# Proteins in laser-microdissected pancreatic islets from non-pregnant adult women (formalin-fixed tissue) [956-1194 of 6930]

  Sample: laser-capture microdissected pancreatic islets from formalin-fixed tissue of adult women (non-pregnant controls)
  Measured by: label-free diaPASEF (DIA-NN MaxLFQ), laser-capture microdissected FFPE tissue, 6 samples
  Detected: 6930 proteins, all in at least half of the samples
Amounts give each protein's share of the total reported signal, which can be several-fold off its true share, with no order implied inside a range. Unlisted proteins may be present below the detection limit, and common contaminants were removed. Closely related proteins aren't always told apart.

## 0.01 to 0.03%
  ABHD16A – Phosphatidylserine lipase ABHD16A [O95870]
  ACAD9 – Complex I assembly factor ACAD9, mitochondrial [Q9H845]
  ACO1 – Cytoplasmic aconitate hydratase [P21399]
  ACP2 – Lysosomal acid phosphatase [P11117]
  ACTA2 – Actin, aortic smooth muscle [P62736]
  ADK – Adenosine kinase [P55263]
  AIMP2 – Aminoacyl tRNA synthase complex-interacting multifunctional protein 2 [Q13155]
  ALDH1L2 – Mitochondrial 10-formyltetrahydrofolate dehydrogenase [Q3SY69]
  ANP32B – Acidic leucine-rich nuclear phosphoprotein 32 family member B [Q92688]
  APEH – Acylamino-acid-releasing enzyme [P13798]
  APOO – MICOS complex subunit MIC26 [Q9BUR5]
  ARF6 – ADP-ribosylation factor 6 [P62330]
  ARSA – Arylsulfatase A [P15289]
  ATAD3A – ATPase family AAA domain-containing protein 3A [Q9NVI7]
  ATP2B1 – Plasma membrane calcium-transporting ATPase 1 [P20020]
  ATP6V1D – V-type proton ATPase subunit D [Q9Y5K8]
  AUH – Methylglutaconyl-CoA hydratase, mitochondrial [Q13825]
  BAG6 – Large proline-rich protein BAG6 [P46379]
  BAX – Apoptosis regulator BAX [Q07812]
  BLVRA – Biliverdin reductase A [P53004]
  BLVRB – Flavin reductase (NADPH) [P30043]
  BTF3L4 – Transcription factor BTF3 homolog 4 [Q96K17]
  BUB3 – Mitotic checkpoint protein BUB3 [O43684]
  CALU – Calumenin [O43852]
  CAPN2 – Calpain-2 catalytic subunit [P17655]
  CAVIN1 – Caveolae-associated protein 1 [Q6NZI2]
  CCAR2 – Cell cycle and apoptosis regulator protein 2 [Q8N163]
  CDK5RAP3 – CDK5 regulatory subunit-associated protein 3 [Q96JB5]
  CEPT1 – Choline/ethanolaminephosphotransferase 1 [Q9Y6K0]
  CHCHD3 – MICOS complex subunit MIC19 [Q9NX63]
  CISD1 – CDGSH iron-sulfur domain-containing protein 1 [Q9NZ45]
  CMAS – N-acylneuraminate cytidylyltransferase [Q8NFW8]
  CNP – 2',3'-cyclic-nucleotide 3'-phosphodiesterase [P09543]
  COA3 – Cytochrome c oxidase assembly factor 3 homolog, mitochondrial [Q9Y2R0]
  CORO7 – Coronin-7 [P57737]
  COTL1 – Coactosin-like protein [Q14019]
  CPD – Carboxypeptidase D [O75976]
  CPNE1 – Copine-1 [Q99829]
  CRYL1 – Lambda-crystallin homolog [Q9Y2S2]
  CTNNB1 – Catenin beta-1 [P35222]
  CTRL – Chymotrypsin-like protease CTRL-1 [P40313]
  CTTN – Src substrate cortactin [Q14247]
  CUL4B – Cullin-4B [Q13620]
  CYP51A1 – Lanosterol 14-alpha demethylase [Q16850]
  DCPS – m7GpppX diphosphatase [Q96C86]
  DCTN3 – Dynactin subunit 3 [O75935]
  DDX3X – ATP-dependent RNA helicase DDX3X [O00571]
  DERL1 – Derlin-1 [Q9BUN8]
  DES – Desmin [P17661]
  DIABLO – Diablo IAP-binding mitochondrial protein [Q9NR28]
  DNM2 – Dynamin-2 [P50570]
  DOCK7 – Dedicator of cytokinesis protein 7 [Q96N67]
  DPY30 – Protein dpy-30 homolog [Q9C005]
  EIF2S1 – Eukaryotic translation initiation factor 2 subunit 1 [P05198]
  EIF3H – Eukaryotic translation initiation factor 3 subunit H [O15372]
  EIF3I – Eukaryotic translation initiation factor 3 subunit I [Q13347]
  EIF3K – Eukaryotic translation initiation factor 3 subunit K [Q9UBQ5]
  EIF5 – Eukaryotic translation initiation factor 5 [P55010]
  ENPP2 – Autotaxin [Q13822]
  EPB41L1 – Band 4.1-like protein 1 [Q9H4G0]
  EPHX2 – Bifunctional epoxide hydrolase 2 [P34913]
  ESYT1 – Extended synaptotagmin-1 [Q9BSJ8]
  ETFDH – Electron transfer flavoprotein-ubiquinone oxidoreductase, mitochondrial [Q16134]
  FABP4 – Fatty acid-binding protein, adipocyte [P15090]
  FAM120A – Constitutive coactivator of PPAR-gamma-like protein 1 [Q9NZB2]
  FAM162A – Protein FAM162A [Q96A26]
  FKBP4 – Peptidyl-prolyl cis-trans isomerase FKBP4 [Q02790]
  FUCA1 – Tissue alpha-L-fucosidase [P04066]
  FUS – RNA-binding protein FUS [P35637]
  FXR1 – RNA-binding protein FXR1 [P51114]
  GALK2 – N-acetylgalactosamine kinase [Q01415]
  GAR1 – H/ACA ribonucleoprotein complex subunit 1 [Q9NY12]
  GARS1 – Glycine--tRNA ligase [P41250]
  GATD3 – Glutamine amidotransferase-like class 1 domain-containing protein 3, mitochondrial [P0DPI2]
  GCDH – Glutaryl-CoA dehydrogenase, mitochondrial [Q92947]
  GCN1 – Stalled ribosome sensor GCN1 [Q92616]
  GMPS – GMP synthase [glutamine-hydrolyzing] [P49915]
  GNAI1 – Guanine nucleotide-binding protein G(i) subunit alpha-1 [P63096]
  GNAI3 – Guanine nucleotide-binding protein G(i) subunit alpha-3 [P08754]
  GOLT1B – Vesicle transport protein GOT1B [Q9Y3E0]
  GPX1 – Glutathione peroxidase 1 [P07203]
  GRHPR – Glyoxylate reductase/hydroxypyruvate reductase [Q9UBQ7]
  GTF2I – General transcription factor II-I [P78347]
  GYG1 – Glycogenin-1 [P46976]
  H1-10 – Histone H1.10 [Q92522]
  HAGH – Hydroxyacylglutathione hydrolase, mitochondrial [Q16775]
  HEXA – Beta-hexosaminidase subunit alpha [P06865]
  HIBADH – 3-hydroxyisobutyrate dehydrogenase, mitochondrial [P31937]
  HID1 – Protein HID1 [Q8IV36]
  HINT1 – Adenosine 5'-monophosphoramidase HINT1 [P49773]
  HNRNPA0 – Heterogeneous nuclear ribonucleoprotein A0 [Q13151]
  HPCAL1 – Hippocalcin-like protein 1 [P37235]
  HSD17B4 – Peroxisomal multifunctional enzyme type 2 [P51659]
  HSD17B8 – (3R)-3-hydroxyacyl-CoA dehydrogenase [Q92506]
  HSDL2 – Hydroxysteroid dehydrogenase-like protein 2 [Q6YN16]
  HSPA2 – Heat shock-related 70 kDa protein 2 [P54652]
  IGLC2/IGLC3 – Immunoglobulin lambda constant 2 [P0DOY2]
  IMPA2 – Inositol monophosphatase 2 [O14732]
  ISOC1 – Isochorismatase domain-containing protein 1 [Q96CN7]
  ISOC2 – Isochorismatase domain-containing protein 2 [Q96AB3]
  ITGB1 – Integrin beta-1 [P05556]
  IVD – Isovaleryl-CoA dehydrogenase, mitochondrial [P26440]
  LAMC3 – Laminin subunit gamma-3 [Q9Y6N6]
  LAMTOR3 – Ragulator complex protein LAMTOR3 [Q9UHA4]
  LANCL1 – Glutathione S-transferase LANCL1 [O43813]
  LGALS3 – Galectin-3 [P17931]
  LIN7C – Protein lin-7 homolog C [Q9NUP9]
  LRBA – Lipopolysaccharide-responsive and beige-like anchor protein [P50851]
  LXN – Latexin [Q9BS40]
  LYPLA1 – Acyl-protein thioesterase 1 [O75608]
  MAGT1 – Dolichyl-diphosphooligosaccharide--protein glycosyltransferase subunit MAGT1 [Q9H0U3]
  MAP2 – Microtubule-associated protein 2 [P11137]
  MAPRE3 – Microtubule-associated protein RP/EB family member 3 [Q9UPY8]
  MAT2B – Methionine adenosyltransferase 2 subunit beta [Q9NZL9]
  MT-CO1 – Cytochrome c oxidase subunit 1 [P00395]
  MTCH1 – Mitochondrial carrier homolog 1 [Q9NZJ7]
  MTDH – Protein LYRIC [Q86UE4]
  MTHFD1 – C-1-tetrahydrofolate synthase, cytoplasmic [P11586]
  MVP – Major vault protein [Q14764]
  MYG1 – MYG1 exonuclease [Q9HB07]
  MYH14 – Myosin-14 [Q7Z406]
  NACA – Nascent polypeptide-associated complex subunit alpha, muscle-specific form [E9PAV3]
  NAMPT – Nicotinamide phosphoribosyltransferase [P43490]
  NAP1L1 – Nucleosome assembly protein 1-like 1 [P55209]
  NCSTN – Nicastrin [Q92542]
  NDUFS2 – NADH dehydrogenase [ubiquinone] iron-sulfur protein 2, mitochondrial [O75306]
  NDUFS7 – NADH dehydrogenase [ubiquinone] iron-sulfur protein 7, mitochondrial [O75251]
  NIPSNAP3A – Protein NipSnap homolog 3A [Q9UFN0]
  NIT2 – Omega-amidase NIT2 [Q9NQR4]
  NNT – NAD(P) transhydrogenase, mitochondrial [Q13423]
  NOMO1 – BOS complex subunit NOMO1 [Q15155]
  NUMA1 – Nuclear mitotic apparatus protein 1 [Q14980]
  NUP93 – Nuclear pore complex protein Nup93 [Q8N1F7]
  OGN – Mimecan [P20774]
  OTULINL – Inactive ubiquitin thioesterase OTULINL [Q9NUU6]
  PAICS – Bifunctional phosphoribosylaminoimidazole carboxylase/phosphoribosylaminoimidazole succinocarboxamide synthetase [P22234]
  PCP4 – Calmodulin regulator protein PCP4 [P48539]
  PDCD10 – Programmed cell death protein 10 [Q9BUL8]
  PDCD6 – Programmed cell death protein 6 [O75340]
  PDXP – Chronophin [Q96GD0]
  PEPD – Xaa-Pro dipeptidase [P12955]
  PFDN2 – Prefoldin subunit 2 [Q9UHV9]
  PGM3 – Phosphoacetylglucosamine mutase [O95394]
  PLCXD3 – PI-PLC X domain-containing protein 3 [Q63HM9]
  PMM2 – Phosphomannomutase 2 [O15305]
  POR – NADPH--cytochrome P450 reductase [P16435]
  PPME1 – Protein phosphatase methylesterase 1 [Q9Y570]
  PPP3CA – Protein phosphatase 3 catalytic subunit alpha [Q08209]
  PRELP – Prolargin [P51888]
  PRKAA1 – 5'-AMP-activated protein kinase catalytic subunit alpha-1 [Q13131]
  PRKACB – cAMP-dependent protein kinase catalytic subunit beta [P22694]
  PRPSAP2 – Phosphoribosyl pyrophosphate synthase-associated protein 2 [O60256]
  PSMA2 – Proteasome subunit alpha type-2 [P25787]
  PSMA7 – Proteasome subunit alpha type-7 [O14818]
  PSMB3 – Proteasome subunit beta type-3 [P49720]
  PSMB7 – Proteasome subunit beta type-7 [Q99436]
  PSMC1 – 26S proteasome regulatory subunit 4 [P62191]
  PSMD1 – 26S proteasome non-ATPase regulatory subunit 1 [Q99460]
  PSMD12 – 26S proteasome non-ATPase regulatory subunit 12 [O00232]
  PSMD13 – 26S proteasome non-ATPase regulatory subunit 13 [Q9UNM6]
  PSMD2 – 26S proteasome non-ATPase regulatory subunit 2 [Q13200]
  PSMD8 – 26S proteasome non-ATPase regulatory subunit 8 [P48556]
  PSME2 – Proteasome activator complex subunit 2 [Q9UL46]
  PTPA – Serine/threonine-protein phosphatase 2A activator [Q15257]
  PTPRN2 – Receptor-type tyrosine-protein phosphatase N2 [Q92932]
  PYGB – Glycogen phosphorylase, brain form [P11216]
  RBBP4 – Histone-binding protein RBBP4 [Q09028]
  RBM14 – RNA-binding protein 14 [Q96PK6]
  RDH11 – Retinol dehydrogenase 11 [Q8TC12]
  RDH14 – Retinol dehydrogenase 14 [Q9HBH5]
  RHOT1 – Mitochondrial Rho GTPase 1 [Q8IXI2]
  RPE – Ribulose-phosphate 3-epimerase [Q96AT9]
  RPH3AL – Rab effector Noc2 [Q9UNE2]
  RPL32 – Large ribosomal subunit protein eL32 [P62910]
  RPS21 – Small ribosomal subunit protein eS21 [P63220]
  RPS27 – Small ribosomal subunit protein eS27 [P42677]
  RUSF1 – RUS family member 1 [Q96GQ5]
  S100A4 – Protein S100-A4 [P26447]
  SARM1 – NAD(+) hydrolase SARM1 [Q6SZW1]
  SARS1 – Serine--tRNA ligase, cytoplasmic [P49591]
  SCAMP1 – Secretory carrier-associated membrane protein 1 [O15126]
  SEC16A – Protein transport protein Sec16A [O15027]
  SEC24D – Protein transport protein Sec24D [O94855]
  SEPTIN11 – Septin-11 [Q9NVA2]
  SERBP1 – SERPINE1 mRNA-binding protein 1 [Q8NC51]
  SERPINH1 – Serpin H1 [P50454]
  SF1 – Splicing factor 1 [Q15637]
  SH3BGRL3 – SH3 domain-binding glutamic acid-rich-like protein 3 [Q9H299]
  SKIC2 – Superkiller complex protein 2 [Q15477]
  SLC25A12 – Electrogenic aspartate/glutamate antiporter SLC25A12, mitochondrial [O75746]
  SLC25A20 – Mitochondrial carnitine/acylcarnitine carrier protein [O43772]
  SNRNP200 – U5 small nuclear ribonucleoprotein 200 kDa helicase [O75643]
  SNRPA1 – U2 small nuclear ribonucleoprotein A' [P09661]
  SNRPB2 – U2 small nuclear ribonucleoprotein B'' [P08579]
  SNU13 – NHP2-like protein 1 [P55769]
  SNX12 – Sorting nexin-12 [Q9UMY4]
  SNX2 – Sorting nexin-2 [O60749]
  SNX3 – Sorting nexin-3 [O60493]
  SORBS2 – Sorbin and SH3 domain-containing protein 2 [O94875]
  SQOR – Sulfide:quinone oxidoreductase, mitochondrial [Q9Y6N5]
  SRPRA – Signal recognition particle receptor subunit alpha [P08240]
  SRSF10 – Serine/arginine-rich splicing factor 10 [O75494]
  SSB – Lupus La protein [P05455]
  SSRP1 – FACT complex subunit SSRP1 [Q08945]
  STOM – Stomatin [P27105]
  STX1A – Syntaxin-1A [Q16623]
  STXBP5 – Syntaxin-binding protein 5 [Q5T5C0]
  SUCLA2 – Succinate--CoA ligase [ADP-forming] subunit beta, mitochondrial [Q9P2R7]
  SUMO1 – Small ubiquitin-related modifier 1 [P63165]
  SUMO2 – Small ubiquitin-related modifier 2 [P61956]
  SYP – Synaptophysin [P08247]
  TAGLN3 – Transgelin-3 [Q9UI15]
  TECR – Very-long-chain enoyl-CoA reductase [Q9NZ01]
  TFAM – Transcription factor A, mitochondrial [Q00059]
  THEM6 – Protein THEM6 [Q8WUY1]
  TINAGL1 – Tubulointerstitial nephritis antigen-like [Q9GZM7]
  TMEM205 – Transmembrane protein 205 [Q6UW68]
  TMEM30A – Cell cycle control protein 50A [Q9NV96]
  TMPO – Lamina-associated polypeptide 2, isoforms beta/gamma [P42167]
  TMX4 – Thioredoxin-related transmembrane protein 4 [Q9H1E5]
  TP53BP1 – TP53-binding protein 1 [Q12888]
  TRAM1 – Translocating chain-associated membrane protein 1 [Q15629]
  U2SURP – U2 snRNP-associated SURP motif-containing protein [O15042]
  UBQLN1 – Ubiquilin-1 [Q9UMX0]
  UCHL3 – Ubiquitin carboxyl-terminal hydrolase isozyme L3 [P15374]
  UGDH – UDP-glucose 6-dehydrogenase [O60701]
  UQCRB – Cytochrome b-c1 complex subunit 7 [P14927]
  UQCRC2 – Cytochrome b-c1 complex subunit 2, mitochondrial [P22695]
  USP5 – Ubiquitin carboxyl-terminal hydrolase 5 [P45974]
  USP7 – Ubiquitin carboxyl-terminal hydrolase 7 [Q93009]
  VAPB – Vesicle-associated membrane protein-associated protein B/C [O95292]
  VDAC3 – Non-selective voltage-gated ion channel VDAC3 [Q9Y277]
  VPS13C – Intermembrane lipid transfer protein VPS13C [Q709C8]
  VPS26A – Vacuolar protein sorting-associated protein 26A [O75436]
  VPS4B – Vacuolar protein sorting-associated protein 4B [O75351]
  VWA1 – von Willebrand factor A domain-containing protein 1 [Q6PCB0]
  WARS1 – Tryptophan--tRNA ligase, cytoplasmic [P23381]
  WASF2 – Actin-binding protein WASF2 [Q9Y6W5]
  XPNPEP1 – Xaa-Pro aminopeptidase 1 [Q9NQW7]